## SAOUHSC_02335 (YwpF protein) in Staphylococcus aureus

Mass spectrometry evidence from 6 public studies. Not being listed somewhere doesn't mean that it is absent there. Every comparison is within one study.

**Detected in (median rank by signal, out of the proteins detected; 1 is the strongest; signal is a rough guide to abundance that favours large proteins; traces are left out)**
cultured cells  rank 780 of 1600 (4 studies, 540 to 900)

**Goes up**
A549 cell infection environment vs TSB medium — ciprofloxacin-resistant Staphylococcus aureus (strain NCTC 8325 background) — 2.7-fold (n=3)
A549 cell infection environment vs TSB medium — ciprofloxacin-sensitive Staphylococcus aureus (strain NCTC 8325 background) — 1.9-fold (n=3)
monensin-resistant mutant 1 vs susceptible parent strain — Staphylococcus aureus USA300 JE2 strains grown in Mueller-Hinton broth — 1.4-fold (n=2)